## Adenylosuccinate lyase (ADSL), Bos taurus

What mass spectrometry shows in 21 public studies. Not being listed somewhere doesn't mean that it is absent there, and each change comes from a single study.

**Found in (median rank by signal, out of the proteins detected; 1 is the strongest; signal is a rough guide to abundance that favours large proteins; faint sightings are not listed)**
skeletal muscle | no. 200 of 940 (1 study)
oocytes | no. 190 of 700 (2 studies, 160 to 220)
submandibular gland | no. 500 of 3100 (1 study)
longissimus thoracis muscle | no. 240 of 600 (1 study)
peripheral blood lymphocytes | no. 450 of 1900 (1 study)
kidney | no. 750 of 5200 (1 study)
MDBK cells (Bos taurus with Caprine alphaherpesvirus 1) | no. 690 of 3100 (1 study)
embryo | no. 530 of 1700 (1 study)
MDBK cells | no. 720 of 3100 (1 study)
cumulus cells | no. 600 of 2100 (1 study)
8-12 cell embryo | no. 540 of 1600 (1 study)
milk somatic cells | no. 620 of 1500 (1 study)
myoblasts | no. 1100 of 4800 (1 study)
testis | no. 1100 of 4400 (1 study)
rumen epithelium | no. 900 of 3000 (1 study)
arcuate nucleus | no. 1200 of 4300 (1 study)
corpus luteum | no. 800 of 1700 (1 study)
anterior pituitary | no. 1300 of 3800 (1 study)
4-6 cell embryo | no. 910 of 1600 (1 study)
granulosa cells | no. 2000 of 4100 (1 study)

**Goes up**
heat inactivation after EV depletion vs no heat inactivation [small extracellular vesicles isolated by ultracentrifugation from foetal bovine serum]: 2x (n=3)
heat inactivation after EV depletion vs heat inactivation before EV depletion [small extracellular vesicles isolated by ultracentrifugation from foetal bovine serum]: 3x (n=3)

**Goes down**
conventional differentiation medium vs undifferentiated myoblasts in myoblast medium [primary bovine myoblast lines derived from skeletal muscle and expanded in culture]: 1.6x (n=2)

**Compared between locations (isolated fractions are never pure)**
outer cortex region 2 vs inner cortex [insoluble fraction of lens cortex fiber cells from bovine lenses]: 1.6x lower (n=4)